## TG 20:4_42:7

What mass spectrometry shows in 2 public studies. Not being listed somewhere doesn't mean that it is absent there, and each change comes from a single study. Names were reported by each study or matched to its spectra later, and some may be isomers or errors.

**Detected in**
  liver (Mus musculus) [1 study]
  liver tumor (Mus musculus) [1 study]

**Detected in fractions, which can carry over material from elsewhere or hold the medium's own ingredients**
  SH-SY5Y cells, endolysosomes (Homo sapiens) [1 study]

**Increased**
  liver of adult male C57BL/6N mice | high fat diet vs control diet, both PBS injected | 7-fold (n=4)
  hepatocellular carcinoma tumor tissue of adult male C57BL/6N mice vs liver of adult male C57BL/6N mice | tumor vs adjacent liver, high fat diet with diethylnitrosamine | 6-fold (n=4)